**sodB Superoxide dismutase, Rhizobium favelukesii [W6RDU1]**

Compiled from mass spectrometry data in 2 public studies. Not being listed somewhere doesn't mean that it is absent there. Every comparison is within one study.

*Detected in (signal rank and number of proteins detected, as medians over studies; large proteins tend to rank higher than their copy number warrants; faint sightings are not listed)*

• cultured cells — #13 of 3300 (1 study)

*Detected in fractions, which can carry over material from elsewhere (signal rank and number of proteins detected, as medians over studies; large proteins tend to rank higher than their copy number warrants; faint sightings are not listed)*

• cultured cells, cytosol — #53 of 1800 (1 study)
• cultured cells, culture medium — #91 of 1000 (1 study)
• cultured cells, membranes — #800 of 2800 (1 study)